PC 20:3_20:3

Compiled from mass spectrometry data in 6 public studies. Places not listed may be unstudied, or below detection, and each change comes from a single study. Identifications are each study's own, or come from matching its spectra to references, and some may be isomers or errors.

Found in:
- superior frontal grey matter (Homo sapiens) [1 study]
- superior frontal white matter (Homo sapiens) [1 study]
- superior parietal grey matter (Homo sapiens) [1 study]
- superior parietal white matter (Homo sapiens) [1 study]
- HCT116 spheroids (Homo sapiens) [1 study]
- HT-29 spheroids (Homo sapiens) [1 study]
- adrenal gland (Mus musculus) [1 study]
- gastroesophageal junction (Mus musculus) [1 study]
- liver (Mus musculus) [1 study]

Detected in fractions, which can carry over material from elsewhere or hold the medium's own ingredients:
- skeletal muscle, mitochondria (Mus musculus) [1 study]